## Mus musculus Tuba3a (Tubulin alpha-3 chain)

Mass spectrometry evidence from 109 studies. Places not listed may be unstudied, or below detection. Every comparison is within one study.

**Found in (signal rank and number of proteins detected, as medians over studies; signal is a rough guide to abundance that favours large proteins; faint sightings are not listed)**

  spermatocytes | rank 3 of 7000 (1 study)
  spermatogonia | rank 5 of 7300 (1 study)
  round spermatids | rank 6 of 6100 (2 studies, 5 to 7)
  hippocampal CA pyramidal cell layer | rank 6 of 3800 (1 study)
  dentate gyrus granule cell layer | rank 19 of 3700 (1 study)
  sperm | rank 21 of 4200 (3 studies, 3 to 790)
  GT1-7 cells | rank 23 of 4200 (1 study)
  testis | rank 38 of 5200 (9 studies, middle half 9 to 130)
  colon (Mus musculus with Citrobacter rodentium) | rank 120 of 4700 (1 study)
  pancreatic epithelial cells | rank 200 of 5400 (1 study)
  oocytes | rank 130 of 2000 (7 studies, 13 to 240)
  thoracic aorta | rank 270 of 7900 (1 study)
  germinal vesicle oocytes | rank 190 of 3800 (2 studies, 120 to 270)
  tear fluid | rank 110 of 1100 (1 study)
  cone photoreceptors | rank 140 of 1100 (1 study)
  MII oocytes | rank 270 of 3800 (4 studies, 16 to 440)
  late 1-cell embryo | rank 320 of 5200 (2 studies, 320 to 330)
  morula | rank 220 of 2400 (4 studies, 140 to 360)
  late 2-cell embryo | rank 320 of 5200 (2 studies, 300 to 340)
  1-cell embryo | rank 210 of 2000 (2 studies, 170 to 260)
  4-cell embryo | rank 200 of 1700 (4 studies, 180 to 330)
  2-cell embryo | rank 220 of 1800 (2 studies, 200 to 230)
  8-cell embryo | rank 240 of 1900 (4 studies, 200 to 410)
  full-grown oocytes | rank 290 of 2200 (1 study)
  blastocyst | rank 470 of 4200 (5 studies, 15 to 1400)
  nymph (Ixodes ricinus with Mus musculus) | rank 180 of 470 (1 study)
  brown adipose tissue | rank 600 of 4700 (4 studies, 130 to 1900)
  reticulocytes | rank 440 of 2500 (1 study)
  metaphase II oocytes | rank 430 of 1600 (1 study)
  gastruloids | rank 810 of 5000 (1 study)
  small cell lung cancer cells | rank 870 of 5700 (1 study)
  spinal cord macrophages | rank 1200 of 8400 (1 study)
  forepaw | rank 600 of 1800 (1 study)
  blood plasma | rank 470 of 850 (1 study)
  somites | rank 1500 of 7500 (1 study)
  Y1 cells | rank 1200 of 3400 (1 study)
  anterior presomitic mesoderm | rank 1800 of 7500 (1 study)
  cytotoxic T cells | rank 1800 of 6800 (2 studies, 1800 to 1900)
  glomerulus | rank 1800 of 5400 (2 studies, 1600 to 2000)
  embryonic stem cells | rank 1800 of 5000 (16 studies, middle half 1000 to 2500)
  cortical GFP-negative cells | rank 1600 of 3900 (2 studies, 1100 to 2200)
  quadriceps muscle | rank 1900 of 4200 (2 studies, 550 to 3300)
  oocytes and preimplantation embryos | rank 1700 of 2600 (1 study)
  Purkinje cells | rank 1800 of 2600 (1 study)
  cardiomyocytes | rank 2700 of 5800 (2 studies, 1600 to 3800)
  posterior presomitic mesoderm | rank 3100 of 7400 (1 study)
  gastrocnemius muscle | rank 2200 of 3500 (2 studies, 1200 to 3300)
  cortex | rank 3800 of 6700 (1 study)
  ovary | rank 4300 of 7900 (1 study)
  pluripotent stem cells | rank 4200 of 7000 (1 study)
  C2C12 cells | rank 4700 of 7200 (1 study)

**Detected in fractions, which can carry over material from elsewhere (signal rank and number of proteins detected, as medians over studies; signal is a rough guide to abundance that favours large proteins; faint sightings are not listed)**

  striatum, synaptosomes | rank 14 of 7800 (1 study)
  hippocampus, soluble fraction | rank 7 of 1500 (1 study)
  hippocampus, cytosol | rank 31 of 7800 (1 study)
  pachytene/diplotene/diakinesis spermatocytes, chromatin | rank 22 of 2000 (1 study)
  cerebral cortex, cytosol | rank 45 of 8200 (1 study)
  cerebral cortex, synaptosomes | rank 51 of 8100 (1 study)
  leptotene/zygotene spermatocytes, chromatin | rank 120 of 1700 (1 study)
  embryonic stem cells, chromatin | rank 230 of 6100 (2 studies, 200 to 260)
  macrophages, ribosomes | rank 120 of 1400 (1 study)
  testis, extracellular vesicles | rank 100 of 500 (1 study)
  GT1-7 cells, light organelle pellet | rank 390 of 3500 (1 study)
  bone marrow, membranes | rank 650 of 8500 (1 study)
  prostate dorsolateral lobe, extracellular matrix | rank 280 of 1200 (1 study)
  GT1-7 cells, mitochondria | rank 500 of 3400 (1 study)

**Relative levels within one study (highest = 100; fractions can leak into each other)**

  late 1-cell embryo 100, late 2-cell embryo 99, 4-cell embryo 98, morula 98, down to blastocyst 28
  paw skin 100
  fractions of neural stem cells: cytosol 100, whole 54
  fractions of 4T1 cells: large extracellular vesicles 100, blebbisomes 92, small extracellular vesicles 71, 2800 g pellet 51, down to motile vesicles 30

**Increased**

  B cells purified from lymph nodes of adult C57BL/6 mice; anti-IgM (40 h) vs naive: 1.6× (n=3)
  B cells purified from lymph nodes of adult C57BL/6 mice; anti-IgM + anti-CD40 + IL-4 (40 h) vs naive: 1.7× (n=3)
  C2C12 mouse myotubes; T-cadherin siRNA vs control siRNA: 3.1× (n=4)
  kidney of mice with hepatocyte-specific Uox deletion and control mice; liver-specific Uox knockout vs control: 1.8× (n=6)
  CD11b-positive microglia isolated from cerebrum of mice; APP NL-G-F knock-in vs wild type, 12 months old: quantified only in APP-KI 12 mo (n=3)
  oocytes isolated from mouse ovaries; postnatal day 5 vs day 2: 3.1× (n=6)
  oocytes isolated from mouse ovaries; postnatal day 15 vs day 10: 1.8× (n=6)
  subcutaneous white adipose tissue of adult male C57BL/6 mice; high-fat diet vs control diet: 1.7× (n=6)

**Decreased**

  blastocysts from C57BL/6J female x PWK/PhJ male mice, cultured in vitro from 8-cell embryos vs full-grown oocytes of C57BL/6J female mice; blastocyst vs full-grown oocyte: 5.5× (n=2)
  single pre-implantation mouse embryos; mTOR inhibitor (5 days) vs normal E4.5: 1.9× (n=4)
  primary CD4+ T cells from mice transduced with a Foxk1 vector vs primary CD4+ T cells from mice transduced with an empty vector; FOXK1 overexpression vs empty vector, non-stimulated: 1.6× (n=4)
  primary CD4+ T cells from mice transduced with an empty vector; CD3/CD28 activation for 24 h vs non-stimulated, empty vector: 2.8× (n=4)
  primary CD4+ T cells from mice transduced with an empty vector; CD3/CD28 activation for 48 h vs non-stimulated, empty vector: 6.7× (n=4)
  cultured dorsal root ganglion explants of adult wild-type mice; oxaliplatin (50 uM, 48 h) vs vehicle: 1.6× (n=4)
  mouse embryonic fibroblasts and early iPSC colonies during reprogramming with Yamanaka factors; CYLD-deficient vs wild-type, day 3 of reprogramming: 1.6× (n=3)
  mouse embryonic fibroblasts and early iPSC colonies during reprogramming with Yamanaka factors; CYLD-deficient vs wild-type, day 4 of reprogramming: quantified only in WT day 4 (n=3)
  mouse embryonic stem cells (E14TG2a) differentiated towards epiblast-like cells; 48 h of epiblast-like cell induction vs untreated: 2× (n=4)
  mouse embryonic stem cells (E14TG2a) differentiated towards epiblast-like cells; 72 h of epiblast-like cell induction vs untreated: 4.8× (n=4)
  mouse E14Tg2a embryonic stem cells; serum/LIF steady state vs 2iL ground state: 7.5× (n=3)
  mouse E14Tg2a embryonic stem cells; epiblast-like stem cells (72 h) vs 2iL ground state: 2.5× (n=3)
  mouse E14Tg2a embryonic stem cells; 2iL to serum/LIF for 3 days vs 2iL: 2.3× (n=3)
  mouse E14Tg2a embryonic stem cells; 2iL to serum/LIF for 7 days vs 2iL: 2.3× (n=3)
  female 1.8 XX mouse embryonic stem cells; XO vs XX wild type: 2× (n=6)
  mouse embryonic stem cell-derived gastruloids; 48 h vs 0 h: 1.6× (n=3)
  mouse embryonic stem cell-derived gastruloids; 72 h vs 0 h: 4.7× (n=3)
  mouse embryonic stem cell-derived gastruloids; 96 h vs 0 h: 7.3× (n=3)
  mouse embryonic stem cell-derived gastruloids; 120 h vs 0 h: 6.3× (n=3)
  heart tissue of mice; heterozygous Chchd10 mutant knock-in vs wild type: 2× (n=4)
  germinal vesicle oocytes of Padi6 mutant mice; Padi6 homozygous knockout vs Padi6 heterozygous: 1.6× (n=3)
  sperm from the cauda epididymis of 8-week-old male mice; Tmem232 knockout vs wild type: 2.7× (n=3)
  sorted male germ cells from mouse testis; zygotene vs leptotene spermatocytes: 1.7× (n=3)
  sorted male germ cells from mouse testis; early pachytene vs zygotene spermatocytes: 1.6× (n=3)
  testis of 11-month-old male mice; human aromatase overexpression (AROM+) vs wild type: 1.7× (n=3)
  testis of six-week-old male C57 mice; NHWD870 (4 mg/kg, 3 weeks) vs untreated: 1.5× (n=3)

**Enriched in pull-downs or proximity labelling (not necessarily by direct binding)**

  nuclear extracts of mouse embryonic stem cells incubated with beads; Klf2 pull-down vs control pull-down: 2.1× (n=2, technical repeats)
  streptavidin pull-downs from medial forebrain bundle of adult mice with APEX2 expressed in dopaminergic neurons; APEX2 labeling vs APEX2-negative control: 3.1× (n=4)
  streptavidin pull-downs of APEX2-biotinylated proteins from the striatum of adult mice with Anxa1-Cre-targeted dopamine axons; Anxa1-Cre APEX2 pull-down vs Cre-negative control, Lrrk2 G2019S vehicle: 12× (n=3)
  streptavidin pull-downs from ventral midbrain of adult mice with APEX2 expressed in dopaminergic neurons; APEX2 labeling vs APEX2-negative control: 8× (n=4)

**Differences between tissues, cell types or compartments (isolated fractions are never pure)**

  extracellular vesicles from mouse 4T1 breast cancer cells; MoVes vs small EVs: 2.1× lower (n=3)
  extracellular vesicles from mouse 4T1 breast cancer cells; MoVes vs large EVs: 3.7× lower (n=3)
  Mus musculus; GFP-positive interneurons vs GFP-negative cells, both sham: 4.4× higher (n=6)
  FACS-sorted cells from mouse embryonic stem cell-derived gastruloids; BFP-positive vs reporter-negative cells: 21× higher (n=3)
  Mus musculus; pDC vs cDC1: 2.1× lower (n=4)